# deoxyribose-phosphate aldolase (DERA) in Sus scrofa [F1SQY2]

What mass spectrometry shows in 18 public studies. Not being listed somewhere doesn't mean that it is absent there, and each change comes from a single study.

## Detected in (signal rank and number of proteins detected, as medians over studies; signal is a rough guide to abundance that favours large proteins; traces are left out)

- lung — rank 1800 of 6100 (1 study)
- pancreatic ductal organoids — rank 2100 of 8300 (1 study)
- pancreas — rank 1900 of 6500 (2 studies, 1500 to 2300)
- IPEC-J2 cells (Sus scrofa with Salmonella enterica) — rank 1200 of 2100 (1 study)
- breast — rank 1300 of 2200 (1 study)
- liver — rank 1700 of 3700 (2 studies, 1200 to 2200)
- IPEC-J2 cells — rank 1300 of 2000 (1 study)
- right atrium — rank 2100 of 5200 (1 study)
- kidney — rank 1700 of 3300 (1 study)
- peripheral blood mononuclear cells — rank 1600 of 2800 (1 study)
- pituitary gland — rank 2500 of 6400 (1 study)
- lung — rank 2100 of 4600 (1 study)
- anterior pituitary cells — rank 2700 of 6400 (1 study)
- airway leukocytes — rank 1700 of 2400 (1 study)
- left atrium — rank 2500 of 5200 (1 study)
- ileum — rank 2300 of 3300 (1 study)
- right ventricle — rank 2900 of 5000 (1 study)
- longissimus dorsi muscle — rank 3000 of 5100 (1 study)
- endometrium — rank 3500 of 5100 (1 study)

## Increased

- 6 months vs 0 months old, small-body Lijiang pigs [longissimus dorsi muscle of small-body Lijiang pigs]: 1.5-fold (n=3)